## Mus musculus Dolichyl-diphosphooligosaccharide--protein glycosyltransferase subunit MAGT1 (Magt1)

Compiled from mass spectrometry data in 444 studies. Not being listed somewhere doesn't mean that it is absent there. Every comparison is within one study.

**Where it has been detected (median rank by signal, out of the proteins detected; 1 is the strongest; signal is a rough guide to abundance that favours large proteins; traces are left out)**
Paneth cells (Mus musculus with Salmonella enterica) | no. 460 of 4600 (1 study)
Paneth cells | no. 530 of 4600 (1 study)
intestinal epithelial cells | no. 900 of 7300 (1 study)
spinal cord macrophages | no. 980 of 8400 (1 study)
kidney tubules | no. 910 of 6100 (2 studies, 690 to 1100)
ileum | no. 930 of 6100 (1 study)
N9 microglia | no. 950 of 6300 (1 study)
cortical astrocytes | no. 1000 of 6500 (1 study)
pancreas | no. 1100 of 7000 (3 studies, 970 to 1700)
lacrimal gland | no. 520 of 1500 (1 study)
prostate | no. 760 of 3100 (2 studies, 610 to 910)
gastric epithelial cells | no. 900 of 4400 (1 study)
tendon | no. 660 of 2300 (1 study)
small intestine epithelium | no. 940 of 4200 (2 studies, 870 to 1000)
spinal cord stem cell cultures | no. 1300 of 7700 (1 study)
splenic red pulp macrophages | no. 1200 of 6400 (1 study)
GT1-7 cells | no. 910 of 3700 (1 study)
colon epithelium (Mus musculus with Citrobacter rodentium) | no. 1200 of 6300 (1 study)
cancer-associated fibroblasts | no. 1100 of 5500 (1 study)
gonadal white adipocytes | no. 1300 of 7600 (1 study)
distal colon | no. 1200 of 6000 (1 study)
proximal colon | no. 1200 of 5900 (1 study)
cultured microglia | no. 1300 of 7000 (1 study)
hematopoietic progenitor cells | no. 1300 of 6600 (1 study)
sperm | no. 1000 of 4200 (3 studies, 930 to 1700)
back skin dermis | no. 680 of 1900 (1 study)
MEF cells | no. 1100 of 5100 (1 study)
dorsal root ganglion | no. 1400 of 7900 (3 studies, 950 to 1800)
peritoneal macrophages | no. 1300 of 6800 (1 study)
stomach | no. 1400 of 7700 (3 studies, 1200 to 2700)
thoracic aorta | no. 1500 of 7900 (1 study)
IMG microglial cells | no. 1500 of 7700 (2 studies)
hepatocytes | no. 1200 of 4900 (4 studies, 910 to 2400)
sciatic nerve | no. 1500 of 7000 (3 studies, 1400 to 2100)
leukemia stem cells | no. 1400 of 6100 (2 studies, 920 to 1800)
fibroblasts | no. 1600 of 7900 (1 study)
Hepa 1-6 cells | no. 1400 of 6100 (2 studies, 600 to 2300)
colon epithelial cells | no. 1400 of 5800 (4 studies, 650 to 2800)
microglia | no. 1500 of 6000 (9 studies, middle half 1200 to 2300)
naive CD4+ T cells | no. 1200 of 4200 (2 studies, 1200 to 1300)
kidney glomerulus | no. 1800 of 8800 (1 study)
paw skin | no. 1600 of 6900 (2 studies, 1400 to 1800)
Hoxb8-derived neutrophils | no. 1200 of 3900 (1 study)
pancreatic epithelial cells | no. 1400 of 5400 (1 study)
NSC-34 cells | no. 1600 of 6300 (1 study)
intestinal organoids | no. 1400 of 4600 (3 studies, 1400 to 2700)
T cells | no. 1600 of 6100 (3 studies, 1400 to 2000)
visceral adipose tissue | no. 1600 of 6300 (2 studies, 1500 to 1700)
J774A.1 cells | no. 1600 of 5900 (1 study)
subcutaneous adipose tissue | no. 1600 of 6200 (2 studies, 1500 to 1700)
small intestine | no. 1700 of 6900 (1 study)
activated CD4+ T cells | no. 1400 of 4600 (2 studies, 960 to 1800)
C2C12 cells | no. 1800 of 7200 (1 study)
RAW264.7 cells | no. 1500 of 5300 (3 studies, 1500 to 2400)
BMA3.1A7 cells | no. 1600 of 5500 (1 study)
inhibitory forebrain neurons | no. 1300 of 3800 (1 study)
subcutaneous white adipose tissue | no. 1700 of 6100 (3 studies, 1500 to 3300)
peritoneal mast cells | no. 1500 of 4700 (1 study)
preosteoclasts | no. 1600 of 5600 (1 study)
calvarial osteoblasts | no. 1500 of 4800 (1 study)
embryonic fibroblasts | no. 1800 of 6400 (20 studies, middle half 1300 to 2400)
adipose tissue | no. 1800 of 6500 (1 study)
lineage-negative bone marrow cells | no. 1400 of 4000 (1 study)
mesangial cells | no. 1300 of 3500 (1 study)
quadriceps muscle | no. 1400 of 4000 (3 studies, 1400 to 1900)
intestine | no. 2000 of 7600 (3 studies, 1300 to 2700)
blood basophils | no. 1400 of 3700 (1 study)
tenocytes | no. 1800 of 6200 (1 study)
pancreatic cancer cells | no. 2000 of 7100 (1 study)
superior mesenteric artery | no. 1100 of 2400 (1 study)
glomerulus | no. 1500 of 4200 (3 studies, 1300 to 2500)
kidney | no. 1700 of 5500 (20 studies, middle half 1300 to 2300)
MH22a cells | no. 1900 of 6300 (1 study)
brain endothelial cells | no. 1700 of 4900 (4 studies, 1500 to 3500)
cardiomyocytes | no. 1800 of 5500 (1 study)
Hoxb8-FL cells | no. 1200 of 2600 (1 study)
T-cell blasts | no. 1500 of 4100 (1 study)
pancreatic cancer organoids | no. 1700 of 5100 (1 study)
BV-2 cells | no. 1900 of 6200 (3 studies, 1800 to 2700)
lung | no. 1900 of 6000 (16 studies, middle half 1500 to 2500)
lymph node fibroblastic reticular cells | no. 1300 of 2800 (1 study)
ovary | no. 2100 of 6900 (2 studies, 1800 to 2300)
B cells | no. 1900 of 6000 (3 studies, 710 to 4100)
bone marrow neutrophils | no. 1600 of 4000 (3 studies, 1500 to 1800)
peritoneal exudate cells | no. 1700 of 4700 (1 study)
brown adipose tissue | no. 1700 of 4700 (7 studies, 1400 to 2600)
CD4+ T cells | no. 2100 of 7100 (6 studies, 1600 to 3700)
Neuro-2a cells | no. 2200 of 7200 (2 studies, 1400 to 2900)
liver | no. 1800 of 5200 (73 studies, middle half 1600 to 2200)
spleen | no. 2200 of 7000 (10 studies, middle half 2000 to 3000)
glomeruli | no. 2500 of 9700 (1 study)
B16-F10 cells | no. 2200 of 7400 (1 study)
Y1 cells | no. 1500 of 3400 (1 study)
cardiac endothelial cells | no. 1200 of 2100 (1 study)
skeletal muscle fibers | no. 1100 of 1800 (1 study)
AML12 cells | no. 1700 of 4100 (3 studies, 1400 to 2400)
Pfa1 cells | no. 1700 of 4100 (1 study)
alveolar type 2 cells | no. 1600 of 3700 (1 study)
epididymal white adipose tissue | no. 2100 of 6200 (3 studies, 1500 to 2300)
bone marrow-derived macrophages | no. 2100 of 6100 (9 studies, middle half 1400 to 2600)
tibialis anterior muscle | no. 1300 of 2300 (2 studies, 1200 to 1400)
extensor digitorum longus muscle | no. 1600 of 3400 (2 studies, 1100 to 2000)
bone marrow-derived dendritic cells | no. 1400 of 2900 (2 studies, 1200 to 1700)
bone marrow inflammatory monocytes | no. 2200 of 6700 (1 study)
MIN6 cells | no. 2000 of 5600 (2 studies, 1300 to 2800)
submandibular gland | no. 1700 of 3900 (1 study)
blood myeloid cells | no. 2100 of 6000 (1 study)
colon | no. 1600 of 3700 (10 studies, middle half 1500 to 2000)
NIH-3T3 cells | no. 1900 of 4900 (5 studies, 1200 to 2400)
CD8+ T cells | no. 2200 of 6500 (12 studies, middle half 1600 to 2500)
jejunum | no. 2000 of 5400 (3 studies, 1200 to 2100)
Hoxb8 progenitor cells | no. 1900 of 4800 (1 study)
B16 cells | no. 2100 of 5600 (1 study)
skin fibroblasts | no. 2000 of 5400 (1 study)
alveolar macrophages | no. 1800 of 4000 (1 study)
glomerular endothelial cells | no. 1800 of 4000 (1 study)
γδT17 cells | no. 2200 of 6100 (1 study)
calvaria | no. 1900 of 4600 (1 study)
liver-recruited macrophages | no. 1900 of 4600 (1 study)
reprogrammed hepatocytes | no. 1800 of 3800 (1 study)
skeletal muscle | no. 1800 of 4200 (6 studies, 940 to 3100)
bone marrow | no. 2500 of 7600 (2 studies, 1500 to 3400)
aorta | no. 1900 of 4400 (3 studies, 1800 to 2300)
colon (Mus musculus with Citrobacter rodentium) | no. 2000 of 4700 (1 study)
sublingual gland | no. 1800 of 3900 (1 study)
ear dermis | no. 1300 of 2000 (1 study)
marginal zone B cells | no. 2000 of 4900 (1 study)
splenic marginal zone B cells | no. 2000 of 4900 (1 study)
primary myoblasts | no. 2100 of 5000 (2 studies, 1700 to 2400)
lung tumor | no. 2100 of 5000 (2 studies, 1500 to 2700)
spleen B cells | no. 2300 of 5900 (2 studies)
cardiac outflow tract | no. 2300 of 6200 (1 study)
nucleus pulposus | no. 1900 of 4300 (1 study)
KP-1 cells | no. 1800 of 3600 (1 study)
gastrocnemius muscle | no. 1800 of 3400 (4 studies, 1100 to 2200)
thymus | no. 2700 of 7900 (2 studies, 2000 to 3400)
hepatoma cells | no. 2800 of 8600 (1 study)
cerebral microvessels | no. 1500 of 2300 (1 study)
immortalized macrophages | no. 2200 of 4900 (1 study)
activated B cells | no. 2700 of 7800 (2 studies, 2500 to 2900)
Th2 cells | no. 2600 of 7200 (2 studies, 2300 to 2900)
granulosa cells | no. 1800 of 3200 (1 study)
bone marrow-derived dendritic cells (Mus musculus with Murine coronavirus) | no. 1600 of 2600 (1 study)
cytotoxic T cells | no. 2600 of 6600 (5 studies, 2000 to 3000)
astrocytes | no. 2600 of 6800 (2 studies, 1900 to 3300)
pulmonary artery smooth muscle cells | no. 1500 of 2200 (1 study)
immortalized bone marrow-derived macrophages | no. 2400 of 5700 (2 studies, 1500 to 3300)
anterior presomitic mesoderm | no. 2800 of 7500 (1 study)
back skin | no. 1900 of 3600 (1 study)
circle of Willis | no. 2000 of 4000 (1 study)
forearm bone | no. 2600 of 6400 (1 study)
CLU177 cells | no. 2100 of 4100 (1 study)
podocytes | no. 2400 of 5500 (2 studies, 840 to 4000)
synovial fluid cells | no. 1800 of 3100 (1 study)
muscle stem cells | no. 2500 of 5900 (2 studies, 1400 to 3700)
heart left ventricle | no. 2400 of 5100 (2 studies, 2200 to 2600)
pancreatic islets | no. 2600 of 5900 (5 studies, 660 to 3700)
posterior presomitic mesoderm | no. 2900 of 7400 (1 study)
MPC3 cells | no. 1700 of 2500 (1 study)
cecum | no. 2200 of 4200 (1 study)
spermatogonia | no. 2900 of 7300 (1 study)
AML cells | no. 2600 of 5600 (1 study)
spermatocytes | no. 2900 of 7000 (1 study)
LLC cells | no. 2600 of 5500 (1 study)
forebrain | no. 3100 of 7600 (1 study)
somites | no. 3100 of 7500 (1 study)
pelvis | no. 2800 of 6100 (1 study)
Ba/F3 cells | no. 2600 of 5300 (2 studies, 2200 to 3000)
femur | no. 2800 of 6200 (1 study)
Th17 cells | no. 2800 of 6000 (1 study)
cortical cultures (Mus musculus with Human alphaherpesvirus 1) | no. 2300 of 4100 (1 study)
KPK cells | no. 2200 of 3700 (1 study)
MutuDC cells | no. 2900 of 6400 (1 study)
forepaw | no. 2200 of 3500 (1 study)
lung neutrophils | no. 2300 of 4000 (2 studies, 2100 to 2600)
pericytes | no. 2600 of 5000 (1 study)
liver sinusoidal endothelial cells | no. 3000 of 6500 (1 study)
bone marrow monocytes | no. 2400 of 4100 (1 study)
pre-B cells | no. 2100 of 3100 (1 study)
cortical cultures | no. 2500 of 4200 (1 study)
muscle | no. 2300 of 3500 (1 study)
osteoclasts | no. 2200 of 3400 (1 study)
soleus muscle | no. 2700 of 5000 (3 studies, 2500 to 3400)
brain | no. 3300 of 7300 (8 studies, middle half 2600 to 4500)
naive CD8+ T cells | no. 2600 of 4700 (2 studies, 2600 to 2700)
oocytes | no. 2400 of 3900 (3 studies, 2000 to 2500)
C2C12 myotubes | no. 2400 of 3800 (3 studies, 2100 to 3900)
head | no. 3000 of 5800 (1 study)
heart | no. 2600 of 4500 (10 studies, middle half 2300 to 3100)
cortical neurons | no. 3100 of 6000 (3 studies, 3100 to 4100)
embryo | no. 2900 of 5400 (2 studies, 2900 to 3000)
right ventricle | no. 2800 of 4800 (2 studies, 2100 to 3400)
small cell lung cancer cells | no. 3000 of 5700 (1 study)
late 2-cell embryo | no. 2900 of 5200 (2 studies, 2600 to 3300)
activated splenocytes | no. 2900 of 5000 (1 study)
embryo head | no. 3500 of 7400 (1 study)
large intestine | no. 3500 of 7300 (1 study)
embryonic stem cells | no. 3300 of 6400 (11 studies, middle half 3100 to 3800)
testis | no. 3700 of 7800 (4 studies, 3200 to 6000)
retina | no. 3400 of 6700 (4 studies, 3000 to 5200)
cerebellum | no. 3300 of 6000 (3 studies, 2600 to 4400)
late 1-cell embryo | no. 3100 of 5200 (2 studies, 2900 to 3400)
ML-1 cells | no. 3700 of 7000 (1 study)
LM3 cells | no. 3400 of 5800 (1 study)
gonadal adipose tissue | no. 3600 of 6400 (1 study)
diaphragm | no. 3500 of 6100 (1 study)
hippocampus | no. 3900 of 7500 (2 studies, 3000 to 4800)
left ventricle | no. 3200 of 4800 (3 studies, 2100 to 3300)
mini-oocytes | no. 3600 of 6000 (1 study)
thalamus | no. 4400 of 8800 (1 study)
primary neurons | no. 4500 of 9200 (1 study)
mast cells | no. 3800 of 6600 (1 study)
cortical GFP-negative cells | no. 3200 of 4700 (1 study)
hypothalamus | no. 3700 of 6000 (1 study)
hippocampal neurons | no. 4100 of 7300 (2 studies, 2900 to 5400)
gastruloids | no. 3400 of 5000 (1 study)
lymph node T cells | no. 4100 of 7000 (1 study)
lung adenocarcinoma cells | no. 3700 of 5500 (1 study)
blood progenitor cells | no. 4600 of 8300 (1 study)
pluripotent stem cells | no. 4300 of 7000 (1 study)
neural stem cells | no. 4200 of 6500 (2 studies, 2100 to 6300)
cerebral cortex | no. 4600 of 7800 (2 studies, 3600 to 5700)
round spermatids | no. 4700 of 7000 (1 study)
striatum | no. 5300 of 8300 (2 studies, 5300 to 5400)

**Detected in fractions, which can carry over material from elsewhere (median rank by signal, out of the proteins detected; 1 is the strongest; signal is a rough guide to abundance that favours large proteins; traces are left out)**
B16-F10 cells, protein aggregates | no. 210 of 1400 (1 study)
adipocytes, extracellular vesicles | no. 260 of 1800 (1 study)
lung, extracellular vesicles | no. 400 of 2600 (1 study)
bone marrow, membranes | no. 840 of 8500 (1 study)
liver, mitochondria | no. 530 of 2700 (1 study)
GT1-7 cells, light organelle pellet | no. 630 of 3500 (1 study)
mesothelial cells, membranes | no. 890 of 6000 (1 study)
brown adipocytes, mitochondria | no. 680 of 3200 (1 study)
pluripotent stem cells, chromatin | no. 890 of 5600 (1 study)
GT1-7 cells, mitochondria | no. 820 of 3400 (1 study)
C2C12 cells, nucleus | no. 1100 of 5800 (1 study)
small intestinal epithelial cells, membranes | no. 1200 of 6400 (1 study)
skeletal muscle, soluble fraction | no. 850 of 3100 (1 study)
brain microvessels, microvascular fragments | no. 1500 of 9100 (1 study)
hepatic stellate cells, membranes | no. 1100 of 3900 (1 study)
C2C12 cells, cytoplasm | no. 1600 of 6900 (1 study)
liver, cytoplasm | no. 1700 of 6600 (1 study)

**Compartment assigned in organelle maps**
endoplasmic reticulum and golgi apparatus | E14TG2a cells

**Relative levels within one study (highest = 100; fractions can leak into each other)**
podocytes 100, mesangial cells 49, glomerular endothelial cells 29
liver 100, kidney 100, brain 41
kidney 100, lung 40, spleen 30, thymus 23
cultured microglia 100, microglia 86, BV-2 cells 49
liver 100, kidney 98, brain 26
dorsal root ganglion 100, paw skin 67, sciatic nerve 60, dorsal spinal cord 34
fractions of neural stem cells: nucleus 100, whole 41, cytosol 31
fractions of 4T1 cells: motile vesicles 100, blebbisomes 69, 2800 g pellet 54, large extracellular vesicles 17, down to small extracellular vesicles 2

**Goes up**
aortic arch of 10-week-old mice (formalin-fixed, paraffin-embedded); LmnaG609G/G609G progeria (Mmp13+/+) vs wild type: 1.5× (n=5)
C2C12 mouse myotubes; sorafenib vs DMSO: 1.6× (n=3)
CD8 T cells from spleen of mice; Ant2 knockout vs wild type: 1.5× (n=5)
mouse embryonic fibroblasts and early iPSC colonies during reprogramming with Yamanaka factors; CYLD-deficient vs wild-type, day 3 of reprogramming: 1.9× (n=3)
mouse embryonic fibroblasts and early iPSC colonies during reprogramming with Yamanaka factors; CYLD-deficient vs wild-type, day 4 of reprogramming: 1.7× (n=3)
mouse embryonic stem cell-derived gastruloids; 96 h vs 0 h: 1.6× (n=3)
mouse embryonic stem cell-derived gastruloids; 120 h vs 0 h: 1.8× (n=3)
neutrophils differentiated from mouse Hoxb8 cells for 4 days vs mouse Hoxb8 cell-derived progenitors, before differentiation; day 4 neutrophils vs day 0 progenitors, control cells: 2.1× (n=3)
mitochondria isolated from liver of adult C3H/HeJ mice; DEN-induced tumor vs nontumor tissue of DEN-treated mice: 1.7× (n=9)
liver of female Lal-/- (lysosomal acid lipase-deficient) mice; lanifibranor (30 mg/kg, 21 days) vs vehicle: 1.7× (n=4)
cultured primary mouse mast cells; IgE, IL-4 and IL-33 vs untreated: 1.5× (n=4)
oocytes isolated from mouse ovaries; postnatal day 5 vs day 2: 1.7× (n=6)

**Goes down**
adipocyte-derived extracellular vesicles from epididymal white adipose tissue of male C57BL/6J mice, isolated by size-exclusion chromatography; obese vs lean mice, SEC-isolated AdEVs: 2.3× (n=4)
splenic CD23+ B cells from mice, purified and stimulated in vitro; TLR9 ligand added vs none, in Rock1 knockout B cells stimulated with anti-IgM and anti-CD40: 1.3× (n=4)
biceps femoris muscle of young mice; voluntary wheel running vs sedentary, female mice at ZT4: 1.7× (n=3)
corpus callosum of mice; lysolecithin lesion at 7 dpi vs no injection: quantified only in 0 dpi control (n=4)
mouse embryonic fibroblasts and early iPSC colonies during reprogramming with Yamanaka factors; day 3 vs day 0 of reprogramming, wild-type: 2.1× (n=3)
mouse embryonic stem cells (E14TG2a) differentiated towards epiblast-like cells; 72 h of epiblast-like cell induction vs untreated: 1.7× (n=4)
gastrocnemius muscle of adult male mice; COX10 knockout vs wild type: 1.7× (n=3)
NP-40 soluble fraction of left ventricles of 14-17 week old mice; Rbm20 P635L knock-in vs wild type: 1.4× (n=6)
Slc33a1 knockout KPK mouse lung cancer cells; Slc33a1 knockout with empty vector vs Slc33a1 cDNA add-back: 1.3× (n=3)
quiescent primary lung fibroblasts from mice, grown to confluence in culture; 32 °C vs 37 °C, both in 350 mOsm/l medium: 1.4× (n=2)
allograft tumors of mouse melanoma cells grown in C57BL/6 mice; Ndufs4 knockout vs non-targeting control: 1.7× (n=4)
polysome fraction from neocortex of CD-1 mice; E17 vs E15.5: 1.9× (n=3)

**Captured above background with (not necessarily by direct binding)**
streptavidin pull-downs of V5-FZD4-BioID from mouse bEnd.3 brain endothelial cells vs streptavidin pull-downs of GFP-BioID from mouse bEnd.3 brain endothelial cells; FZD4-BioID pull-down vs GFP-BioID pull-down: 4.3× (n=2)
streptavidin pull-downs of mitochondrial proximity-labeled proteins from dissociated kidney cells of healthy C57BL/6 mice; photocatalyst CAT-S labeling vs no-catalyst control: 2.5× (n=3)
sciatic nerve axoplasm of mice, pulled down with biotinylated RNA; B2 SINE 5' fragment RNA pull-down vs biotin-only pull-down: 3.4× (n=3)
sciatic nerve axoplasm of mice, pulled down with biotinylated RNA; B2 SINE 3' fragment RNA pull-down vs biotin-only pull-down: 2.7× (n=3)

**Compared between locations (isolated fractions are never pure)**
extracellular vesicles from mouse 4T1 breast cancer cells; MoVes vs small EVs: 54× higher (n=3)
extracellular vesicles from mouse 4T1 breast cancer cells; MoVes vs large EVs: 5.2× higher (n=3)
Mus musculus; brain capillary fraction vs whole brain lysate: 6× higher (n=4)
Mus musculus; dorsal spinal cord vs dorsal root ganglia: 2.8× lower (n=6)
Mus musculus; kidney vs brain: 2.4× higher (n=2)
Mus musculus; kidney vs brain: 3.7× higher (n=2)
Mus musculus nuclear extract; kidney vs liver, ZT4: 1.8× lower (n=3)
Mus musculus nuclear extract; kidney vs liver, ZT7: 1.7× lower (n=3)
Mus musculus; liver vs brain: 2.4× higher (n=2)
Mus musculus; liver vs brain: 3.8× higher (n=2)
Mus musculus; lung vs kidney: 2.7× lower (n=3)
Mus musculus nuclear extract; lung vs liver, ZT7: 1.7× lower (n=3)
mouse neural stem cells; nucleus vs whole cell input: 2.3× higher (n=4)
mouse neural stem cells; nucleus vs cytosol: 3.1× higher (n=4)
Mus musculus; podocytes vs endothelial cells: 3.2× higher (n=5)
Mus musculus T-cell blasts; TIS vs parental cell lysate: 2.9× lower (n=3)
Mus musculus T-cell blasts; exosomes vs parental cell lysate: quantified only in CD8 T cells (n=3)